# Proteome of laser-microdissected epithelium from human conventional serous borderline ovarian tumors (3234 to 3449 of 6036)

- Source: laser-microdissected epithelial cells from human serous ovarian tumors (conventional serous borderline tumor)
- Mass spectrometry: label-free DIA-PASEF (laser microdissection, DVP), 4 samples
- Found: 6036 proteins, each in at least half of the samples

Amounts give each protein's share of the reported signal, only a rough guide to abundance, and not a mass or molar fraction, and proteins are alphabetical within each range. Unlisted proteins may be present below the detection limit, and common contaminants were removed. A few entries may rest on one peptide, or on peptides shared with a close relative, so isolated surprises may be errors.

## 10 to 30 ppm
- ACAD8 – Isobutyryl-CoA dehydrogenase, mitochondrial [Q9UKU7]
- ADD2 – Beta-adducin [P35612]
- AKR1D1 – Aldo-keto reductase family 1 member D1 [P51857]
- ALG6 – Dolichyl pyrophosphate Man9GlcNAc2 alpha-1,3-glucosyltransferase [Q9Y672]
- ANKHD1 – Ankyrin repeat and KH domain-containing protein 1 [Q8IWZ3]
- ANKS1A – Ankyrin repeat and SAM domain-containing protein 1A [Q92625]
- ARHGEF1 – Rho guanine nucleotide exchange factor 1 [Q92888]
- ARHGEF12 – Rho guanine nucleotide exchange factor 12 [Q9NZN5]
- ARHGEF28 – Rho guanine nucleotide exchange factor 28 [Q8N1W1]
- ARMCX3 – Armadillo repeat-containing X-linked protein 3 [Q9UH62]
- ARPIN – Arpin [Q7Z6K5]
- ARSD – Arylsulfatase D [P51689]
- ASCC3 – Activating signal cointegrator 1 complex subunit 3 [Q8N3C0]
- ASPM – Abnormal spindle-like microcephaly-associated protein [Q8IZT6]
- ATAD1 – Outer mitochondrial transmembrane helix translocase [Q8NBU5]
- ATP1B3 – Sodium/potassium-transporting ATPase subunit beta-3 [P54709]
- ATP8B1 – Phospholipid-transporting ATPase IC [O43520]
- AUP1 – Lipid droplet-regulating VLDL assembly factor AUP1 [Q9Y679]
- BAG1 – BAG family molecular chaperone regulator 1 [Q99933]
- BCS1L – Mitochondrial chaperone BCS1 [Q9Y276]
- BRAT1 – Integrator complex assembly factor BRAT1 [Q6PJG6]
- C8orf33 – UPF0488 protein C8orf33 [Q9H7E9]
- CALD1 – Caldesmon [Q05682]
- CAVIN3 – Caveolae-associated protein 3 [Q969G5]
- CCDC57 – Coiled-coil domain-containing protein 57 [Q2TAC2]
- CCDC78 – Coiled-coil domain-containing protein 78 [A2IDD5]
- CDC42EP1 – Cdc42 effector protein 1 [Q00587]
- CDHR4 – Cadherin-related family member 4 [A6H8M9]
- CELSR1 – Cadherin EGF LAG seven-pass G-type receptor 1 [Q9NYQ6]
- CENPC – Centromere protein C [Q03188]
- CEP83 – Centrosomal protein of 83 kDa [Q9Y592]
- CHD1L – Chromodomain-helicase-DNA-binding protein 1-like [Q86WJ1]
- CHD2 – Chromodomain-helicase-DNA-binding protein 2 [O14647]
- CHD3 – Chromodomain-helicase-DNA-binding protein 3 [Q12873]
- CHMP5 – Charged multivesicular body protein 5 [Q9NZZ3]
- CHMP6 – Charged multivesicular body protein 6 [Q96FZ7]
- CIT – Citron Rho-interacting kinase [O14578]
- COG8 – Conserved oligomeric Golgi complex subunit 8 [Q96MW5]
- CRACDL – CRACD-like protein [Q6NV74]
- CRELD1 – Protein disulfide isomerase CRELD1 [Q96HD1]
- CTSH – Pro-cathepsin H [P09668]
- CUL2 – Cullin-2 [Q13617]
- CUL7 – Cullin-7 [Q14999]
- CUX1 – Protein CASP [Q13948]
- CWC22 – Pre-mRNA-splicing factor CWC22 homolog [Q9HCG8]
- CWF19L1 – CWF19-like protein 1 [Q69YN2]
- CXorf38 – Uncharacterized protein CXorf38 [Q8TB03]
- CYBC1 – Cytochrome b-245 chaperone 1 [Q9BQA9]
- CYP27A1 – Sterol 26-hydroxylase, mitochondrial [Q02318]
- DBI – Acyl-CoA-binding protein [P07108]
- DBN1 – Drebrin [Q16643]
- DCAF13 – DDB1- and CUL4-associated factor 13 [Q9NV06]
- DCAF7 – DDB1- and CUL4-associated factor 7 [P61962]
- DCAF8 – DDB1- and CUL4-associated factor 8 [Q5TAQ9]
- DDA1 – DET1- and DDB1-associated protein 1 [Q9BW61]
- DDX51 – ATP-dependent RNA helicase DDX51 [Q8N8A6]
- DHRS7B – Dehydrogenase/reductase SDR family member 7B [Q6IAN0]
- DIS3L2 – DIS3-like exonuclease 2 [Q8IYB7]
- DTX3L – E3 ubiquitin-protein ligase DTX3L [Q8TDB6]
- DUSP3 – Dual specificity protein phosphatase 3 [P51452]
- EBP – 3-beta-hydroxysteroid-Delta(8),Delta(7)-isomerase [Q15125]
- ECE1 – Endothelin-converting enzyme 1 [P42892]
- EHD2 – EH domain-containing protein 2 [Q9NZN4]
- ELF1 – ETS-related transcription factor Elf-1 [P32519]
- EPHX4 – Epoxide hydrolase 4 [Q8IUS5]
- FAM136A – Protein FAM136A [Q96C01]
- FAM169A – Soluble lamin-associated protein of 75 kDa [Q9Y6X4]
- FBLIM1 – Filamin-binding LIM protein 1 [Q8WUP2]
- FHAD1 – Forkhead-associated domain-containing protein 1 [B1AJZ9]
- FNDC3A – Fibronectin type-III domain-containing protein 3A [Q9Y2H6]
- FOXK2 – Forkhead box protein K2 [Q01167]
- FPGT – Fucose-1-phosphate guanylyltransferase [O14772]
- GBA1 – Lysosomal acid glucosylceramidase [P04062]
- GCLC – Glutamate--cysteine ligase catalytic subunit [P48506]
- GFOD2 – Glucose-fructose oxidoreductase domain-containing protein 2 [Q3B7J2]
- GLB1 – Beta-galactosidase [P16278]
- GNS – N-acetylglucosamine-6-sulfatase [P15586]
- GOPC – Golgi-associated PDZ and coiled-coil motif-containing protein [Q9HD26]
- GRWD1 – Glutamate-rich WD repeat-containing protein 1 [Q9BQ67]
- GSK3B – Glycogen synthase kinase-3 beta [P49841]
- GSTM3 – Glutathione S-transferase Mu 3 [P21266]
- GTF2E1 – General transcription factor IIE subunit 1 [P29083]
- H3-2 – Isoform of Q5TEC6, Histone HIST2H3PS2 [A0A590UJL8]
- HARS2 – Histidine--tRNA ligase, mitochondrial [P49590]
- HBD – Hemoglobin subunit delta [P02042]
- IFITM3 – Interferon-induced transmembrane protein 3 [Q01628]
- IGFBP2 – Insulin-like growth factor-binding protein 2 [P18065]
- IGSF8 – Immunoglobulin superfamily member 8 [Q969P0]
- IKBIP – Inhibitor of nuclear factor kappa-B kinase-interacting protein [Q70UQ0]
- ILK – Scaffold protein ILK [Q13418]
- IMP3 – U3 small nucleolar ribonucleoprotein protein IMP3 [Q9NV31]
- ITGA2 – Integrin alpha-2 [P17301]
- ITIH2 – Inter-alpha-trypsin inhibitor heavy chain H2 [P19823]
- KHDC4 – KH homology domain-containing protein 4 [Q7Z7F0]
- KNG1 – Kininogen-1 [P01042]
- LCMT1 – Leucine carboxyl methyltransferase 1 [Q9UIC8]
- LSS – Lanosterol synthase [P48449]
- MACROD1 – ADP-ribose glycohydrolase MACROD1 [Q9BQ69]
- METTL13 – eEF1A lysine and N-terminal methyltransferase [Q8N6R0]
- METTL14 – N(6)-adenosine-methyltransferase non-catalytic subunit METTL14 [Q9HCE5]
- MGMT – Methylated-DNA--protein-cysteine methyltransferase [P16455]
- MIA3 – Transport and Golgi organization protein 1 homolog [Q5JRA6]
- MICAL3 – [F-actin]-monooxygenase MICAL3 [Q7RTP6]
- MICOS13 – MICOS complex subunit MIC13 [Q5XKP0]
- MLF1 – Myeloid leukemia factor 1 [P58340]
- MRPS15 – Small ribosomal subunit protein uS15m [P82914]
- MRPS18A – Large ribosomal subunit protein mL66 [Q9NVS2]
- MRPS35 – Small ribosomal subunit protein mS35 [P82673]
- MRPS9 – Small ribosomal subunit protein uS9m [P82933]
- MXD3 – Max dimerization protein 3 [Q9BW11]
- NAA10 – N-alpha-acetyltransferase 10 [P41227]
- NAA25 – N-alpha-acetyltransferase 25, NatB auxiliary subunit [Q14CX7]
- NAAA – N-acylethanolamine-hydrolyzing acid amidase [Q02083]
- NDUFA5 – NADH dehydrogenase [ubiquinone] 1 alpha subcomplex subunit 5 [Q16718]
- NDUFAF3 – NADH dehydrogenase [ubiquinone] 1 alpha subcomplex assembly factor 3 [Q9BU61]
- NEK7 – Serine/threonine-protein kinase Nek7 [Q8TDX7]
- NEK9 – Serine/threonine-protein kinase Nek9 [Q8TD19]
- NFS1 – Cysteine desulfurase [Q9Y697]
- NHLRC2 – NHL repeat-containing protein 2 [Q8NBF2]
- NOL6 – Nucleolar protein 6 [Q9H6R4]
- NOP10 – H/ACA ribonucleoprotein complex subunit 3 [Q9NPE3]
- NR2F2 – COUP transcription factor 2 [P24468]
- NRDC – Nardilysin [O43847]
- NSMCE4A – Non-structural maintenance of chromosomes element 4 homolog A [Q9NXX6]
- NT5C2 – Cytosolic purine 5'-nucleotidase [P49902]
- NUB1 – NEDD8 ultimate buster 1 [Q9Y5A7]
- NUP43 – Nucleoporin Nup43 [Q8NFH3]
- OCIAD2 – OCIA domain-containing protein 2 [Q56VL3]
- ODAD3 – Outer dynein arm-docking complex subunit 3 [A5D8V7]
- PAK1IP1 – p21-activated protein kinase-interacting protein 1 [Q9NWT1]
- PBDC1 – Protein PBDC1 [Q9BVG4]
- PBRM1 – Protein polybromo-1 [Q86U86]
- PCID2 – PCI domain-containing protein 2 [Q5JVF3]
- PDK1 – [Pyruvate dehydrogenase (acetyl-transferring)] kinase isozyme 1, mitochondrial [Q15118]
- PGP – Glycerol-3-phosphate phosphatase [A6NDG6]
- PIERCE1 – Piercer of microtubule wall 1 protein [Q5BN46]
- POLDIP2 – Polymerase delta-interacting protein 2 [Q9Y2S7]
- POLR3C – DNA-directed RNA polymerase III subunit RPC3 [Q9BUI4]
- POP1 – Ribonucleases P/MRP protein subunit POP1 [Q99575]
- PPAT – Amidophosphoribosyltransferase [Q06203]
- PPIL3 – Peptidyl-prolyl cis-trans isomerase-like 3 [Q9H2H8]
- PPP5C – Serine/threonine-protein phosphatase 5 [P53041]
- PPP6R2 – Serine/threonine-protein phosphatase 6 regulatory subunit 2 [O75170]
- PRCC – Proline-rich protein PRCC [Q92733]
- PRKD2 – Serine/threonine-protein kinase D2 [Q9BZL6]
- PRRC1 – Protein PRRC1 [Q96M27]
- PRRC2A – Protein PRRC2A [P48634]
- PTPN1 – Tyrosine-protein phosphatase non-receptor type 1 [P18031]
- PTRHD1 – Putative peptidyl-tRNA hydrolase PTRHD1 [Q6GMV3]
- QRICH1 – Transcriptional regulator QRICH1 [Q2TAL8]
- RABGEF1 – Rab5 GDP/GTP exchange factor [Q9UJ41]
- RASA3 – Ras GTPase-activating protein 3 [Q14644]
- RBM26 – RNA-binding protein 26 [Q5T8P6]
- RCL1 – RNA 3'-terminal phosphate cyclase-like protein [Q9Y2P8]
- RDX – Radixin [P35241]
- RELCH – RAB11-binding protein RELCH [Q9P260]
- RFC4 – Replication factor C subunit 4 [P35249]
- RIGI – Antiviral innate immune response receptor RIG-I [O95786]
- RING1 – E3 ubiquitin-protein ligase RING1 [Q06587]
- RNF20 – E3 ubiquitin-protein ligase BRE1A [Q5VTR2]
- RPS21 – Small ribosomal subunit protein eS21 [P63220]
- RSPH6A – Radial spoke head protein 6 homolog A [Q9H0K4]
- RSPH9 – Radial spoke head protein 9 homolog [Q9H1X1]
- RTCA – RNA 3'-terminal phosphate cyclase [O00442]
- SCAMP3 – Secretory carrier-associated membrane protein 3 [O14828]
- SDAD1 – Protein SDA1 homolog [Q9NVU7]
- SEL1L – Protein sel-1 homolog 1 [Q9UBV2]
- SHARPIN – Sharpin [Q9H0F6]
- SHFL – Shiftless antiviral inhibitor of ribosomal frameshifting protein [Q9NUL5]
- SIGIRR – Single Ig IL-1-related receptor [Q6IA17]
- SLC25A10 – Mitochondrial dicarboxylate carrier [Q9UBX3]
- SLC30A7 – Zinc transporter 7 [Q8NEW0]
- SLC39A7 – Zinc transporter SLC39A7 [Q92504]
- SMIM20 – Small integral membrane protein 20 [Q8N5G0]
- SPAG9 – C-Jun-amino-terminal kinase-interacting protein 4 [O60271]
- SPATA20 – Spermatogenesis-associated protein 20 [Q8TB22]
- SPECC1 – Cytospin-B [Q5M775]
- SRP54 – Signal recognition particle subunit SRP54 [P61011]
- STAG1 – Cohesin subunit SA-1 [Q8WVM7]
- STARD10 – START domain-containing protein 10 [Q9Y365]
- STAT5A – Signal transducer and activator of transcription 5A [P42229]
- STX4 – Syntaxin-4 [Q12846]
- STXBP6 – Syntaxin-binding protein 6 [Q8NFX7]
- SYT5 – Synaptotagmin-5 [O00445]
- TACO1 – Translational activator of cytochrome c oxidase 1 [Q9BSH4]
- TAPT1 – Transmembrane anterior posterior transformation protein 1 homolog [Q6NXT6]
- TBC1D9B – TBC1 domain family member 9B [Q66K14]
- TBK1 – Serine/threonine-protein kinase TBK1 [Q9UHD2]
- TCEAL4 – Transcription elongation factor A protein-like 4 [Q96EI5]
- TIMM17B – Mitochondrial import inner membrane translocase subunit Tim17-B [O60830]
- TMEM167A – Protein kish-A [Q8TBQ9]
- TMEM19 – Transmembrane protein 19 [Q96HH6]
- TMEM97 – Sigma intracellular receptor 2 [Q5BJF2]
- TMT1A – Thiol S-methyltransferase TMT1A [Q9H8H3]
- TNPO2 – Transportin-2 [O14787]
- TNS3 – Tensin-3 [Q68CZ2]
- TPD52L1 – Tumor protein D53 [Q16890]
- TRMT6 – tRNA (adenine(58)-N(1))-methyltransferase non-catalytic subunit TRM6 [Q9UJA5]
- TRMT61A – tRNA (adenine(58)-N(1))-methyltransferase catalytic subunit TRMT61A [Q96FX7]
- TRRAP – Transformation/transcription domain-associated protein [Q9Y4A5]
- TSC2 – Tuberin [P49815]
- TTC9C – Tetratricopeptide repeat protein 9C [Q8N5M4]
- UBA7 – Ubiquitin-like modifier-activating enzyme 7 [P41226]
- UBE3C – Ubiquitin-protein ligase E3C [Q15386]
- UBR5 – E3 ubiquitin-protein ligase UBR5 [O95071]
- UQCC2 – Ubiquinol-cytochrome c reductase complex assembly factor 2 [Q9BRT2]
- USP10 – Ubiquitin carboxyl-terminal hydrolase 10 [Q14694]
- USP47 – Ubiquitin carboxyl-terminal hydrolase 47 [Q96K76]
- USP8 – Ubiquitin carboxyl-terminal hydrolase 8 [P40818]
- UTP15 – U3 small nucleolar RNA-associated protein 15 homolog [Q8TED0]
- VEZF1 – Vascular endothelial zinc finger 1 [Q14119]
- VRK1 – Serine/threonine-protein kinase VRK1 [Q99986]
- WASHC2C – WASH complex subunit 2C [Q9Y4E1]
- WDR70 – WD repeat-containing protein 70 [Q9NW82]
- WDR75 – WD repeat-containing protein 75 [Q8IWA0]
- ZNF148 – Zinc finger protein 148 [Q9UQR1]